== SAOUHSC_01664 (Putative pyruvate, phosphate dikinase regulatory protein) in Staphylococcus aureus ==

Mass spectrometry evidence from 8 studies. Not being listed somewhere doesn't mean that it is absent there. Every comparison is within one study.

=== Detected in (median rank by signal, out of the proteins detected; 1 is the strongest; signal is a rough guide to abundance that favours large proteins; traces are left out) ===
  cultured cells  no. 570 of 1500 (8 studies, middle half 500 to 610)

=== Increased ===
  A549 cell infection environment vs TSB medium — ciprofloxacin-resistant Staphylococcus aureus (strain NCTC 8325 background) — 1.6× (n=3)

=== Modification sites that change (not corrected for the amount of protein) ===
  T220 phosphorylation (Q2FY10): stp deletion vs wild type, both at pH 5.5 — Staphylococcus aureus NCTC 8325 cells — 22× higher (n=4)